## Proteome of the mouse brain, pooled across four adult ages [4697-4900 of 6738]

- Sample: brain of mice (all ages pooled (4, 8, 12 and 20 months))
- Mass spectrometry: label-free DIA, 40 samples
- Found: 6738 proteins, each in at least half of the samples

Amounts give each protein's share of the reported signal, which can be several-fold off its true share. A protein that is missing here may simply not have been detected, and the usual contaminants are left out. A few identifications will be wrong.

| Gene | Description | Amount (ppm) | Found in |
| --- | --- | --- | --- |
| Rragd | Ras-related GTP-binding protein D | 8.6 | 40/40 |
| Sdf2 | Stromal cell-derived factor 2 | 8.5 | 40/40 |
| Tecpr2 | Tectonin beta-propeller repeat-containing 2 | 8.5 | 40/40 |
| Bet1 | BET1 homolog | 8.5 | 40/40 |
| Cstf3 | Cleavage stimulation factor subunit 3 | 8.5 | 40/40 |
| Srrm1 | Serine/arginine repetitive matrix protein 1 | 8.5 | 40/40 |
| Tmem254 | Transmembrane protein 254 | 8.5 | 38/40 |
| Bid | BH3-interacting domain death agonist | 8.5 | 40/40 |
| Rasgrp1 | RAS guanyl-releasing protein 1 | 8.5 | 40/40 |
| Ankh | Mineralization regulator ANKH | 8.5 | 40/40 |
| Brinp2 | BMP/retinoic acid-inducible neural-specific protein 2 | 8.5 | 40/40 |
| Dhx36 | ATP-dependent DNA/RNA helicase DHX36 | 8.5 | 40/40 |
| Nubpl | Iron-sulfur cluster transfer protein NUBPL | 8.5 | 40/40 |
| Krt8 | Keratin, type II cytoskeletal 8 | 8.5 | 39/40 |
| Cd151 | CD151 antigen | 8.5 | 40/40 |
| Acsl5 | Long-chain-fatty-acid--CoA ligase 5 | 8.5 | 40/40 |
| Grid2ip | Delphilin | 8.5 | 39/40 |
| Mertk | Tyrosine-protein kinase Mer | 8.5 | 40/40 |
| Ppp1r12b | Protein phosphatase 1 regulatory subunit 12B | 8.5 | 40/40 |
| Pard3 | Partitioning defective 3 homolog | 8.4 | 40/40 |
| Ankrd17 | Ankyrin repeat domain-containing protein 17 | 8.4 | 40/40 |
| Slc25a14 | Brain mitochondrial carrier protein 1 | 8.4 | 40/40 |
| Sdhaf2 | Succinate dehydrogenase assembly factor 2, mitochondrial | 8.4 | 40/40 |
| Acox3 | Peroxisomal acyl-coenzyme A oxidase 3 | 8.4 | 40/40 |
| Qtrt1 | Queuine tRNA-ribosyltransferase catalytic subunit 1 | 8.4 | 40/40 |
| Cert1 | Ceramide transfer protein | 8.4 | 40/40 |
| Csmd2 | CUB and Sushi multiple domains 2 | 8.4 | 40/40 |
| Enpp4 | Bis(5'-adenosyl)-triphosphatase enpp4 | 8.4 | 40/40 |
| Scaf4 | SR-related and CTD-associated factor 4 | 8.4 | 40/40 |
| Selenoi | Ethanolaminephosphotransferase 1 | 8.4 | 40/40 |
| Nyap2 | Neuronal tyrosine-phosphorylated phosphoinositide-3-kinase adapter 2 | 8.4 | 40/40 |
| Stau1 | Double-stranded RNA-binding protein Staufen homolog 1 | 8.4 | 40/40 |
| P2ry12 | P2Y purinoceptor 12 | 8.4 | 40/40 |
| Trmt6 | tRNA (adenine(58)-N(1))-methyltransferase non-catalytic subunit TRM6 | 8.4 | 40/40 |
| Gbf1 | Golgi-specific brefeldin A-resistance guanine nucleotide exchange factor 1 | 8.4 | 40/40 |
| Samhd1 | Deoxynucleoside triphosphate triphosphohydrolase SAMHD1 | 8.4 | 40/40 |
| Mrpl27 | Large ribosomal subunit protein bL27m | 8.4 | 40/40 |
| Faim | Fas apoptotic inhibitory molecule 1 | 8.4 | 40/40 |
| Edc3 | Enhancer of mRNA-decapping protein 3 | 8.4 | 40/40 |
| Syne2 | Nesprin-2 | 8.4 | 40/40 |
| Jakmip2 | Janus kinase and microtubule-interacting protein 2 | 8.4 | 40/40 |
| Ddx21 | Nucleolar RNA helicase 2 | 8.4 | 40/40 |
| Lgi4 | Leucine-rich repeat LGI family member 4 | 8.3 | 40/40 |
| Rnf170 | E3 ubiquitin-protein ligase RNF170 | 8.3 | 40/40 |
| Pym1 | Partner of Y14 and mago | 8.3 | 40/40 |
| Prkg1 | cGMP-dependent protein kinase 1 | 8.3 | 40/40 |
| Pnck | Calcium/calmodulin-dependent protein kinase type 1B | 8.3 | 40/40 |
| Nt5c1a | Cytosolic 5'-nucleotidase 1A | 8.3 | 40/40 |
| Arhgef1 | Rho guanine nucleotide exchange factor 1 | 8.3 | 40/40 |
| Snapin | SNARE-associated protein Snapin | 8.3 | 40/40 |
| Mrpl24 | Large ribosomal subunit protein uL24m | 8.3 | 40/40 |
| Cep97 | Centrosomal protein of 97 kDa | 8.3 | 40/40 |
| Rab27a | Ras-related protein Rab-27A | 8.3 | 38/40 |
| Rdh13 | Retinol dehydrogenase 13 | 8.3 | 40/40 |
| Cwc15 | Spliceosome-associated protein CWC15 homolog | 8.3 | 39/40 |
| Pter | N-acetyltaurine hydrolase | 8.3 | 40/40 |
| Abcb10 | ATP-binding cassette sub-family B member 10, mitochondrial | 8.3 | 40/40 |
| Hspa14 | Heat shock 70 kDa protein 14 | 8.3 | 40/40 |
| Irf2bpl | Probable E3 ubiquitin-protein ligase IRF2BPL | 8.2 | 40/40 |
| Agtpbp1 | Cytosolic carboxypeptidase 1 | 8.2 | 40/40 |
| Daglb | Diacylglycerol lipase-beta | 8.2 | 40/40 |
| Lipt2 | Octanoyl-[acyl-carrier-protein]:protein N-octanoyltransferase LIPT2, mitochondrial | 8.2 | 40/40 |
| Bsdc1 | BSD domain-containing protein 1 | 8.2 | 40/40 |
| Kcmf1 | E3 ubiquitin-protein ligase KCMF1 | 8.2 | 40/40 |
| Mios | GATOR2 complex protein MIOS | 8.2 | 40/40 |
| Rusf1 | RUS family member 1 | 8.2 | 40/40 |
| Otud4 | OTU domain-containing protein 4 | 8.2 | 40/40 |
| Prkci | Protein kinase C iota type | 8.2 | 40/40 |
| Crebbp | Histone lysine acetyltransferase CREBBP | 8.2 | 40/40 |
| Ttyh2 | Protein tweety homolog 2 | 8.2 | 40/40 |
| Shprh | E3 ubiquitin-protein ligase SHPRH | 8.2 | 40/40 |
| Slc25a15 | Mitochondrial ornithine transporter 1 | 8.2 | 40/40 |
| Bcas2 | Pre-mRNA-splicing factor SPF27 | 8.2 | 40/40 |
| Nhsl2 | NHS-like protein 2 | 8.2 | 40/40 |
| Mllt11 | Protein AF1q | 8.2 | 40/40 |
| Stard7 | StAR-related lipid transfer protein 7, mitochondrial | 8.2 | 40/40 |
| Slc22a4 | Solute carrier family 22 member 4 | 8.1 | 40/40 |
| Tacc2 | Transforming acidic coiled-coil-containing protein 2 | 8.1 | 40/40 |
| Micall1 | MICAL-like protein 1 | 8.1 | 40/40 |
| Wbp11 | WW domain-binding protein 11 | 8.1 | 40/40 |
| Sash1 | SAM and SH3 domain-containing protein 1 | 8.1 | 40/40 |
| Jph1 | Junctophilin-1 | 8.1 | 40/40 |
| Ttbk1 | Tau-tubulin kinase 1 | 8.1 | 40/40 |
| 0610012G03Rik | RIKEN cDNA 0610012G03 gene | 8.1 | 34/40 |
| Msto1 | Protein misato homolog 1 | 8.1 | 40/40 |
| Ccdc85c | Coiled-coil domain-containing protein 85C | 8.1 | 40/40 |
| Etnk1 | Ethanolamine kinase 1 | 8.1 | 40/40 |
| Uap1 | UDP-N-acetylhexosamine pyrophosphorylase | 8 | 40/40 |
| Fibcd1 | Fibrinogen C domain-containing protein 1 | 8 | 40/40 |
| Nop10 | H/ACA ribonucleoprotein complex subunit 3 | 8 | 38/40 |
| Pik3cb | Phosphatidylinositol 4,5-bisphosphate 3-kinase catalytic subunit beta isoform | 8 | 40/40 |
| Afg1l | AFG1-like ATPase | 8 | 40/40 |
| Heph | Hephaestin | 8 | 40/40 |
| Capg | Macrophage-capping protein | 8 | 40/40 |
| Mrpl14 | Large ribosomal subunit protein uL14m | 8 | 40/40 |
| Snx32 | Sorting nexin-32 | 8 | 40/40 |
| Brwd1 | Bromodomain and WD repeat-containing protein 1 | 8 | 40/40 |
| Hspa13 | Heat shock 70 kDa protein 13 | 8 | 40/40 |
| Sympk | Symplekin | 8 | 40/40 |
| Slc25a24 | Mitochondrial adenyl nucleotide antiporter SLC25A24 | 8 | 40/40 |
| P33monox | Putative monooxygenase p33MONOX | 8 | 40/40 |
| Spag7 | Sperm-associated antigen 7 | 8 | 40/40 |
| Cntnap5a | Contactin-associated protein like 5-1 | 8 | 40/40 |
| Ddx3y | ATP-dependent RNA helicase DDX3Y | 8 | 34/40 |
| Dnajc24 | DnaJ homolog subfamily C member 24 | 8 | 40/40 |
| Tmem229a | Transmembrane protein 229A | 8 | 40/40 |
| Lemd3 | Inner nuclear membrane protein Man1 | 8 | 40/40 |
| Mapda | N6-Methyl-AMP deaminase | 8 | 40/40 |
| Tenm1 | Teneurin-1 | 7.9 | 40/40 |
| Ppig | Peptidyl-prolyl cis-trans isomerase G | 7.9 | 40/40 |
| Clic6 | Chloride intracellular channel protein 6 | 7.9 | 40/40 |
| Eif4enif1 | Eukaryotic translation initiation factor 4E transporter | 7.9 | 40/40 |
| Tmcc2 | Transmembrane and coiled-coil domains protein 2 | 7.9 | 40/40 |
| Mcc | Mutated in colorectal cancers | 7.9 | 40/40 |
| Fdft1 | Squalene synthase | 7.9 | 40/40 |
| Nup107 | Nuclear pore complex protein Nup107 | 7.9 | 40/40 |
| Parva | Alpha-parvin | 7.9 | 40/40 |
| Plekhd1 | Pleckstrin homology domain-containing family D member 1 | 7.9 | 35/40 |
| Ehd2 | EH domain-containing protein 2 | 7.9 | 40/40 |
| Tinagl1 | Tubulointerstitial nephritis antigen-like | 7.9 | 40/40 |
| Cnpy4 | Protein canopy homolog 4 | 7.9 | 40/40 |
| Grk3 | G protein-coupled receptor kinase 3 | 7.8 | 40/40 |
| Dnajc10 | DnaJ homolog subfamily C member 10 | 7.8 | 40/40 |
| Tmem230 | Transmembrane protein 230 | 7.8 | 40/40 |
| Hdac1 | Histone deacetylase 1 | 7.8 | 40/40 |
| Tmem263 | Transmembrane protein 263 | 7.8 | 39/40 |
| Kcnj11 | ATP-sensitive inward rectifier potassium channel 11 | 7.8 | 40/40 |
| Snx7 | Sorting nexin-7 | 7.8 | 40/40 |
| Mea1 | Male-enhanced antigen 1 | 7.8 | 40/40 |
| Rrm2b | Ribonucleoside-diphosphate reductase subunit M2 B | 7.8 | 40/40 |
| Sco2 | Protein SCO2 homolog, mitochondrial | 7.8 | 40/40 |
| Wdr81 | WD repeat-containing protein 81 | 7.8 | 40/40 |
| Smndc1 | Survival of motor neuron-related-splicing factor 30 | 7.8 | 40/40 |
| Gpr162 | Probable G-protein coupled receptor 162 | 7.8 | 40/40 |
| Abca5 | Cholesterol transporter ABCA5 | 7.7 | 40/40 |
| Senp3 | Sentrin-specific protease 3 | 7.7 | 40/40 |
| Rtn4rl1 | Reticulon-4 receptor-like 1 | 7.7 | 40/40 |
| Zc3h7b | Zinc finger CCCH type-containing 7B | 7.7 | 40/40 |
| Dffa | DNA fragmentation factor subunit alpha | 7.7 | 38/40 |
| Pde8b | High affinity cAMP-specific and IBMX-insensitive 3',5'-cyclic phosphodiesterase 8B | 7.7 | 40/40 |
| Pbxip1 | Pre-B-cell leukemia transcription factor-interacting protein 1 | 7.7 | 40/40 |
| Slc6a13 | Sodium- and chloride-dependent GABA transporter 2 | 7.7 | 40/40 |
| Limk1 | LIM domain kinase 1 | 7.7 | 40/40 |
| Snrnp27 | U4/U6.U5 small nuclear ribonucleoprotein 27 kDa protein | 7.7 | 36/40 |
| Arhgef17 | Rho guanine nucleotide exchange factor 17 | 7.7 | 40/40 |
| Ttc3 | E3 ubiquitin-protein ligase TTC3 | 7.7 | 40/40 |
| Fut8 | Alpha-(1,6)-fucosyltransferase | 7.6 | 40/40 |
| Ikbkg | NF-kappa-B essential modulator | 7.6 | 39/40 |
| Tmem132a | Transmembrane protein 132A | 7.6 | 40/40 |
| Hapln3 | Hyaluronan and proteoglycan link protein 3 | 7.6 | 40/40 |
| Ctc1 | CST complex subunit CTC1 | 7.6 | 40/40 |
| Polr2l | DNA-directed RNA polymerases I, II, and III subunit RPABC5 | 7.6 | 34/40 |
| Ilkap | Integrin-linked kinase-associated serine/threonine phosphatase 2C | 7.6 | 40/40 |
| Polr2a | DNA-directed RNA polymerase II subunit RPB1 | 7.6 | 40/40 |
| Ramac | RNA guanine-N7 methyltransferase activating subunit | 7.6 | 35/40 |
| Rbm42 | RNA-binding protein 42 | 7.6 | 40/40 |
| Uckl1 | Uridine-cytidine kinase-like 1 | 7.6 | 40/40 |
| Itgam | Integrin alpha-M | 7.6 | 40/40 |
| Fip1l1 | Pre-mRNA 3'-end-processing factor FIP1 | 7.6 | 40/40 |
| Klc4 | Kinesin light chain 4 | 7.5 | 40/40 |
| Flywch1 | FLYWCH-type zinc finger-containing protein 1 | 7.5 | 40/40 |
| Ptgfrn | Prostaglandin F2 receptor negative regulator | 7.5 | 40/40 |
| Egfr | Epidermal growth factor receptor | 7.5 | 40/40 |
| Cog7 | Conserved oligomeric Golgi complex subunit 7 | 7.5 | 40/40 |
| Borcs7 | BLOC-1-related complex subunit 7 | 7.5 | 40/40 |
| Lrsam1 | E3 ubiquitin-protein ligase LRSAM1 | 7.5 | 40/40 |
| Mpped2 | Metallophosphoesterase MPPED2 | 7.5 | 40/40 |
| Sra1 | Steroid receptor RNA activator 1 | 7.5 | 40/40 |
| Phlda3 | Pleckstrin homology-like domain family A member 3 | 7.5 | 40/40 |
| Anapc1 | Anaphase-promoting complex subunit 1 | 7.5 | 40/40 |
| Cnst | Consortin | 7.5 | 40/40 |
| Fam163b | Protein FAM163B | 7.5 | 40/40 |
| Hsd17b7 | 3-keto-steroid reductase/17-beta-hydroxysteroid dehydrogenase 7 | 7.5 | 40/40 |
| Prkab1 | 5'-AMP-activated protein kinase subunit beta-1 | 7.5 | 40/40 |
| Ubxn4 | UBX domain-containing protein 4 | 7.5 | 40/40 |
| Strip2 | Striatin-interacting proteins 2 | 7.5 | 40/40 |
| Cebpzos | Protein CEBPZOS | 7.5 | 40/40 |
| Tmem186 | Transmembrane protein 186 | 7.5 | 40/40 |
| Akap8l | A-kinase anchor protein 8-like | 7.4 | 40/40 |
| Crhbp | Corticotropin-releasing factor-binding protein | 7.4 | 40/40 |
| Mfsd10 | Major facilitator superfamily domain-containing protein 10 | 7.4 | 40/40 |
| Cast | Calpastatin | 7.4 | 40/40 |
| Stag2 | Cohesin subunit SA-2 | 7.4 | 40/40 |
| Tax1bp1 | Tax1-binding protein 1 homolog | 7.4 | 40/40 |
| Pank2 | Pantothenate kinase 2, mitochondrial | 7.4 | 40/40 |
| Map4k2 | Mitogen-activated protein kinase kinase kinase kinase 2 | 7.4 | 40/40 |
| Ranbp6 | Ran-binding protein 6 | 7.4 | 40/40 |
| Slc29a1 | Equilibrative nucleoside transporter 1 | 7.4 | 40/40 |
| Nars2 | Asparaginyl-tRNA synthetase | 7.4 | 40/40 |
| Gm2a | Ganglioside GM2 activator | 7.4 | 40/40 |
| D17h6s53e | Uncharacterized protein C6orf47 homolog | 7.4 | 40/40 |
| Timp2 | Metalloproteinase inhibitor 2 | 7.4 | 40/40 |
| Q9D7E4 | UPF0449 protein C19orf25 homolog | 7.4 | 40/40 |
| Kdelr1 | ER lumen protein-retaining receptor 1 | 7.4 | 39/40 |
| Tbc1d22a | TBC1 domain family member 22A | 7.4 | 40/40 |
| Tbc1d7 | TBC1 domain family member 7 | 7.3 | 40/40 |
| Cplx3 | Complexin-3 | 7.3 | 40/40 |
| Arrb2 | Beta-arrestin-2 | 7.3 | 40/40 |
| Tmem38a | Trimeric intracellular cation channel type A | 7.3 | 40/40 |
| Rnf34 | E3 ubiquitin-protein ligase RNF34 | 7.3 | 40/40 |
| Arid1a | AT-rich interactive domain-containing protein 1A | 7.3 | 40/40 |
| Fcho2 | F-BAR domain only protein 2 | 7.3 | 40/40 |
| Bgn | Biglycan | 7.3 | 36/40 |
| Get1 | Guided entry of tail-anchored proteins factor 1 | 7.3 | 40/40 |